DFNA5 Deafness, autosomal dominant 5, isoform CRA_a, Homo sapiens

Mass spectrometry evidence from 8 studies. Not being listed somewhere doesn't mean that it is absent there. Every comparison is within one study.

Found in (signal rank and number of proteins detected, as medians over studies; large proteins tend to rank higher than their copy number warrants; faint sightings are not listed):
coronary artery smooth muscle cells  #1000 of 3600 (2 studies, 940 to 1100)
LM2 cells  #2100 of 7400 (1 study)
brain microvascular endothelial cells  #1700 of 4400 (2 studies, 1700 to 1800)
T2 cells  #2600 of 4700 (1 study)

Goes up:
day 59 duct-like organoids vs day 13 pancreatic progenitors [pancreatic cells differentiated in vitro from human embryonic stem cell line HUES8]: 1.6-fold (n=3)

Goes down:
interferon gamma (M1 polarisation) vs M-CSF-only control [surface proteins of human monocyte-derived macrophages differentiated in culture from CD14+ blood monocytes]: 2.5-fold (n=2)
interleukin-4 (M2a polarisation) vs M-CSF-only control [surface proteins of human monocyte-derived macrophages differentiated in culture from CD14+ blood monocytes]: 4.9-fold (n=2)